Metabolites in ATF4-knockout human U2OS cells after 24 h of synthetic PERK activation (HILIC negative mode)

U2OS osteosarcoma cells were engineered with a PERK variant that the dimerizer AP20187 activates directly. This triggers the integrated stress response through eIF2α phosphorylation, without the broader ER stress that normally activates PERK. Because ATF4, the response's central transcription factor, has been knocked out here, the comparison isolates ATF4-independent metabolic effects. Cells treated for 24 hours are set against ethanol-vehicle controls.

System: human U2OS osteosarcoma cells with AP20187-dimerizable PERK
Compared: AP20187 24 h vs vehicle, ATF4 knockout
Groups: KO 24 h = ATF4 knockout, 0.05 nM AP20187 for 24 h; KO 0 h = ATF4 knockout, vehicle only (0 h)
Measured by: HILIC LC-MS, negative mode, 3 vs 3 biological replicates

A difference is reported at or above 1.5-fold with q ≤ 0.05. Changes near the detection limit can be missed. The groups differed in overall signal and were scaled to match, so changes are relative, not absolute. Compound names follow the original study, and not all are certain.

Of 178 compounds compared, 16 were higher and 4 lower in “KO 24 h” than in “KO 0 h”.

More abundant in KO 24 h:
Phosphoethanolamine: 8.5x; Orotic acid: 5x; Phosphoserine: 2.8x; Erythrose 4-phosphate: 2.7x; Glucose 6-phosphate: 2.6x; Fructose 6-phosphate: 2.4x; CDP-ethanolamine: 2.3x; Fructose 1,6-bisphosphate: 2.1x; N-Acetylglucosamine 6-phosphate: 1.9x.
Inosine: 1.9x; 6-Phosphogluconic acid: 1.8x; Ribulose 5-phosphate: 1.8x; UTP: 1.7x; Sedoheptulose 7-phosphate: 1.7x; Dihydroorotic acid: 1.7x; Thymine: 1.6x.

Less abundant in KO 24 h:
Cysteic acid: 2.1x; Glyceraldehyde 3-phosphate: 1.8x; Galactonic acid: 1.7x; gamma-Glutamylalanine: 1.7x.

Phosphoethanolamine rises most, alongside CDP-ethanolamine, which points to the Kennedy pathway for phosphatidylethanolamine synthesis. Many sugar phosphates from upper glycolysis and the pentose phosphate pathway also go up, including glucose 6-phosphate, fructose 1,6-bisphosphate, 6-phosphogluconate, ribulose 5-phosphate and sedoheptulose 7-phosphate, while glyceraldehyde 3-phosphate falls. Orotic acid, dihydroorotic acid and UTP point to changes in pyrimidine synthesis. The control was not time-matched, so culture time may contribute to the differences.